## Glycine max P22177 (Proliferating cell nuclear antigen)

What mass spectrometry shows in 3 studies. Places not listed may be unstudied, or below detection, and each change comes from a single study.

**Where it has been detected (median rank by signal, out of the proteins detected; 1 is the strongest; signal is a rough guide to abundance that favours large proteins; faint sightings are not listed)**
- seed — #460 of 3500 (1 study)
- tofu — #690 of 1300 (1 study)
- leaf — #1300 of 1900 (1 study)